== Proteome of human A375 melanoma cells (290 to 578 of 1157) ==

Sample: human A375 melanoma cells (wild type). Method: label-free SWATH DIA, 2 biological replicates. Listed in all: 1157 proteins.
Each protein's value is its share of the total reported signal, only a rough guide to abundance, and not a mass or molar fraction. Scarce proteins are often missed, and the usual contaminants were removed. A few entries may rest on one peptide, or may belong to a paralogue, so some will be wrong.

PSMB2 [P49721] [940 ppm]
SNRPD1 [P62314] [940 ppm]
KARS1 [Q15046] [940 ppm]
SSBP1 [Q04837] [930 ppm]
HDGF [P51858] [920 ppm]
SRSF1 [Q07955] [920 ppm]
TALDO1 [P37837] [920 ppm]
EPRS1 [P07814] [920 ppm]
TCP1 [P17987] [910 ppm]
U2AF2 [P26368] [910 ppm]
HNRNPF [P52597] [900 ppm]
AK2 [P54819] [900 ppm]
PSMA7 [O14818] [900 ppm]
RPL22 [P35268] [890 ppm]
ALYREF [Q86V81] [880 ppm]
IPO5 [O00410] [880 ppm]
HMGB1 [P09429] [880 ppm]
TUBB6 [Q9BUF5] [870 ppm]
TXNDC12 [O95881] [870 ppm]
ANP32E [Q9BTT0] [870 ppm]
TRIM28 [Q13263] [860 ppm]
H2BC14 [Q99879] [860 ppm]
CLTC [Q00610] [860 ppm]
PSMB1 [P20618] [860 ppm]
PADI1 [Q9ULC6] [840 ppm]
SNRPB2 [P08579] [830 ppm]
HARS1 [P12081] [830 ppm]
CSE1L [P55060] [830 ppm]
RPL13A [P40429] [830 ppm]
SERBP1 [Q8NC51] [830 ppm]
RAB35 [Q15286] [830 ppm]
CAND1 [Q86VP6] [820 ppm]
GEMIN4 [P57678] [820 ppm]
RTTN [Q86VV8] [820 ppm]
FLNB [O75369] [820 ppm]
SRSF7 [Q16629] [810 ppm]
GMPS [P49915] [810 ppm]
NUDC [Q9Y266] [810 ppm]
TLN1 [Q9Y490] [810 ppm]
UBE2M [P61081] [810 ppm]
HNRNPA3 [P51991] [810 ppm]
SNRPN [P63162] [800 ppm]
EIF3F [O00303] [800 ppm]
RAD23B [P54727] [800 ppm]
SUB1 [P53999] [790 ppm]
PSMC5 [P62195] [790 ppm]
GLO1 [Q04760] [790 ppm]
TUBB3 [Q13509] [790 ppm]
HNRNPL [P14866] [780 ppm]
ANP32B [Q92688] [780 ppm]
PSMA4 [P25789] [770 ppm]
ACADVL [P49748] [770 ppm]
TPM4 [P67936] [770 ppm]
RAC3 [P60763] [760 ppm]
ELAVL1 [Q15717] [760 ppm]
NCSTN [Q92542] [750 ppm]
PSMA2 [P25787] [750 ppm]
ALDOC [P09972] [750 ppm]
ARF1 [P84077] [750 ppm]
ARF3 [P61204] [750 ppm]
MYL12A [P19105] [740 ppm]
RTN4 [Q9NQC3] [740 ppm]
NACA [E9PAV3] [740 ppm]
NIBAN2 [Q96TA1] [740 ppm]
H1-0 [P07305] [740 ppm]
PTMS [P20962] [730 ppm]
MDH1 [P40925] [730 ppm]
RAP1A [P62834] [730 ppm]
TMPO [P42167] [730 ppm]
RPL35A [P18077] [720 ppm]
PPP2R1A [P30153] [720 ppm]
EEF1A1P5 [Q5VTE0] [720 ppm]
CDC37 [Q16543] [720 ppm]
SF3B2 [Q13435] [720 ppm]
HADHB [P55084] [720 ppm]
RRS1 [Q15050] [700 ppm]
RPL32 [P62910] [700 ppm]
RPL5 [P46777] [700 ppm]
MCAM [P43121] [690 ppm]
RARS1 [P54136] [690 ppm]
CAPZA1 [P52907] [690 ppm]
PSME2 [Q9UL46] [690 ppm]
SHMT2 [P34897] [690 ppm]
LASP1 [Q14847] [690 ppm]
FTSJ3 [Q8IY81] [680 ppm]
LONP1 [P36776] [680 ppm]
CCT7 [Q99832] [680 ppm]
GPI [P06744] [680 ppm]
SRP14 [P37108] [680 ppm]
CBX3 [Q13185] [680 ppm]
COX7A2 [P14406] [670 ppm]
NASP [P49321] [670 ppm]
BSG [P35613] [670 ppm]
SSR1 [P43307] [670 ppm]
PSMC3 [P17980] [670 ppm]
DUT [P33316] [670 ppm]
EPHA2 [P29317] [660 ppm]
DDOST [P39656] [660 ppm]
IGF2BP1 [Q9NZI8] [650 ppm]
CYB5R3 [P00387] [630 ppm]
RPL29 [P47914] [630 ppm]
GARS1 [P41250] [630 ppm]
SLC25A24 [Q6NUK1] [630 ppm]
SMC1A [Q14683] [630 ppm]
TXNDC17 [Q9BRA2] [630 ppm]
HP1BP3 [Q5SSJ5] [620 ppm]
SLC2A1 [P11166] [610 ppm]
RPS17 [P08708] [610 ppm]
SF3B3 [Q15393] [610 ppm]
MAP4 [P27816] [600 ppm]
NOLC1 [Q14978] [600 ppm]
CALU [O43852] [600 ppm]
VAPA [Q9P0L0] [600 ppm]
NDUFS3 [O75489] [600 ppm]
NUDT21 [O43809] [590 ppm]
CTTN [Q14247] [590 ppm]
ACAT1 [P24752] [590 ppm]
XRCC5 [P13010] [580 ppm]
BZW1 [Q7L1Q6] [580 ppm]
FASN [P49327] [570 ppm]
ITGB1 [P05556] [570 ppm]
PSMA5 [P28066] [570 ppm]
SRM [P19623] [560 ppm]
KIF5B [P33176] [560 ppm]
SAE1 [Q9UBE0] [560 ppm]
TPD52L2 [O43399] [560 ppm]
DDT [P30046] [550 ppm]
CTSD [P07339] [550 ppm]
GOT2 [P00505] [550 ppm]
DDB1 [Q16531] [540 ppm]
PSMC1 [P62191] [540 ppm]
UBE2I [P63279] [540 ppm]
IARS1 [P41252] [540 ppm]
DHX15 [O43143] [540 ppm]
DHX9 [Q08211] [540 ppm]
CAPNS1 [P04632] [540 ppm]
PAFAH1B2 [P68402] [530 ppm]
COX4I1 [P13073] [530 ppm]
CISD2 [Q8N5K1] [530 ppm]
IMMT [Q16891] [530 ppm]
OTUB1 [Q96FW1] [530 ppm]
HADHA [P40939] [520 ppm]
HYOU1 [Q9Y4L1] [520 ppm]
CCT6A [P40227] [520 ppm]
RTRAF [Q9Y224] [520 ppm]
PSAT1 [Q9Y617] [520 ppm]
CMPK1 [P30085] [520 ppm]
ATP5PD [O75947] [510 ppm]
RUVBL2 [Q9Y230] [510 ppm]
EIF3A [Q14152] [510 ppm]
PSMD11 [O00231] [510 ppm]
ATAD3A [Q9NVI7] [510 ppm]
MYH9 [P35579] [510 ppm]
HPCAL1 [P37235] [500 ppm]
S100A10 [P60903] [500 ppm]
SLC25A6 [P12236] [500 ppm]
KIF13A [Q9H1H9] [500 ppm]
RPL18A [Q02543] [500 ppm]
ACY1 [Q03154] [500 ppm]
TOP1MT [Q969P6] [500 ppm]
SF3A3 [Q12874] [490 ppm]
CACYBP [Q9HB71] [490 ppm]
PEBP1 [P30086] [490 ppm]
TMEM33 [P57088] [490 ppm]
LARS1 [Q9P2J5] [490 ppm]
MRPL12 [P52815] [490 ppm]
RBBP4 [Q09028] [490 ppm]
APEX1 [P27695] [480 ppm]
GART [P22102] [480 ppm]
TXNDC5 [Q8NBS9] [480 ppm]
APMAP [Q9HDC9] [480 ppm]
HINT1 [P49773] [470 ppm]
ATP5PO [P48047] [460 ppm]
ACTR3 [P61158] [460 ppm]
DARS1 [P14868] [460 ppm]
RPL10 [P27635] [460 ppm]
GNG12 [Q9UBI6] [460 ppm]
CDC42 [P60953] [460 ppm]
AHCY [P23526] [460 ppm]
BCAP31 [P51572] [450 ppm]
SPTAN1 [Q13813] [450 ppm]
RPS20 [P60866] [450 ppm]
GNB2 [P62879] [450 ppm]
EIF2S2 [P20042] [450 ppm]
DDX1 [Q92499] [450 ppm]
RAB11B [Q15907] [450 ppm]
APRT [P07741] [440 ppm]
UBAP2L [Q14157] [440 ppm]
ELOB [Q15370] [440 ppm]
CLIC4 [Q9Y696] [440 ppm]
FKBP2 [P26885] [440 ppm]
PGLS [O95336] [430 ppm]
HPRT1 [P00492] [430 ppm]
MYOF [Q9NZM1] [430 ppm]
DLST [P36957] [430 ppm]
ACTN1 [P12814] [430 ppm]
THBS1 [P07996] [420 ppm]
SNRPD3 [P62318] [420 ppm]
EIF2S3 [P41091] [420 ppm]
WARS1 [P23381] [420 ppm]
MYBBP1A [Q9BQG0] [420 ppm]
GNAI2 [P04899] [420 ppm]
IPO7 [O95373] [420 ppm]
CAD [P27708] [420 ppm]
FKBP10 [Q96AY3] [420 ppm]
DARS2 [Q6PI48] [420 ppm]
RCC1 [P18754] [420 ppm]
SSRP1 [Q08945] [420 ppm]
ACLY [P53396] [410 ppm]
RPL38 [P63173] [410 ppm]
MRPS15 [P82914] [410 ppm]
UQCRC1 [P31930] [410 ppm]
FKBP1A [P62942] [410 ppm]
EIF3C [Q99613] [410 ppm]
AKR1B1 [P15121] [400 ppm]
FABP5 [Q01469] [400 ppm]
FUBP1 [Q96AE4] [400 ppm]
PDHB [P11177] [390 ppm]
OGDH [Q02218] [390 ppm]
ATIC [P31939] [390 ppm]
LMNB1 [P20700] [390 ppm]
CT45A3 [Q8NHU0] [390 ppm]
HSD17B10 [Q99714] [390 ppm]
PARP1 [P09874] [390 ppm]
SPG11 [Q96JI7] [380 ppm]
PSMA6 [P60900] [380 ppm]
PFDN6 [O15212] [380 ppm]
H1-10 [Q92522] [370 ppm]
TARS1 [P26639] [370 ppm]
BOLA2 [Q9H3K6] [370 ppm]
QARS1 [P47897] [370 ppm]
YBX3 [P16989] [360 ppm]
WDR11 [Q9BZH6] [360 ppm]
OAT [P04181] [360 ppm]
PAFAH1B3 [Q15102] [360 ppm]
EWSR1 [Q01844] [360 ppm]
GCN1 [Q92616] [360 ppm]
NME1 [P15531] [360 ppm]
EIF3E [P60228] [360 ppm]
PSIP1 [O75475] [360 ppm]
STT3A [P46977] [360 ppm]
ASNS [P08243] [350 ppm]
RBM8A [Q9Y5S9] [350 ppm]
ACTC1 [P68032] [350 ppm]
PSMB7 [Q99436] [350 ppm]
CYC1 [P08574] [350 ppm]
SEC61A1 [P61619] [350 ppm]
RRP12 [Q5JTH9] [350 ppm]
NONO [Q15233] [340 ppm]
CTSC [P53634] [340 ppm]
SEC14L4 [Q9UDX3] [340 ppm]
MPDU1 [O75352] [340 ppm]
NUCKS1 [Q9H1E3] [340 ppm]
VCL [P18206] [340 ppm]
ESYT1 [Q9BSJ8] [340 ppm]
LETM1 [O95202] [330 ppm]
OXSR1 [O95747] [330 ppm]
RPS24 [P62847] [330 ppm]
ATP1B3 [P54709] [330 ppm]
CD44 [P16070] [330 ppm]
CAPN2 [P17655] [330 ppm]
LAMP2 [P13473] [330 ppm]
PTGES3 [Q15185] [330 ppm]
GRPEL1 [Q9HAV7] [330 ppm]
PABPC4 [Q13310] [330 ppm]
TMEM109 [Q9BVC6] [320 ppm]
TNPO1 [Q92973] [320 ppm]
RPL35 [P42766] [320 ppm]
ARCN1 [P48444] [320 ppm]
SSR4 [P51571] [320 ppm]
DYNC1H1 [Q14204] [310 ppm]
PGD [P52209] [310 ppm]
ACTA2 [P62736] [310 ppm]
ATP5MC1 [P05496] [310 ppm]
DCPS [Q96C86] [310 ppm]
EFTUD2 [Q15029] [310 ppm]
SDHB [P21912] [310 ppm]
ECHS1 [P30084] [300 ppm]
RCC2 [Q9P258] [300 ppm]
HNRNPH3 [P31942] [300 ppm]
PUM3 [Q15397] [300 ppm]
RPN2 [P04844] [300 ppm]
SNU13 [P55769] [300 ppm]
SNRNP200 [O75643] [300 ppm]
EIF2S1 [P05198] [300 ppm]
DDX17 [Q92841] [300 ppm]
GNL3 [Q9BVP2] [290 ppm]
PSMD3 [O43242] [290 ppm]
RPS29 [P62273] [290 ppm]